Kryptolebias marmoratus XP_017273533.1 dihydrolipoyllysine-residue acetyltransferase component of pyruvate dehydrogenase complex, mitochondrial

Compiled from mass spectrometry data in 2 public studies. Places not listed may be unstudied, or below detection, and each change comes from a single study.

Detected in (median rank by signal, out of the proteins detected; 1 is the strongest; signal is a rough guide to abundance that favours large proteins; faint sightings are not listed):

• forebrain [rank 220 of 1200 (1 study)]
• brain [rank 200 of 810 (1 study)]
• liver [rank 540 of 800 (1 study)]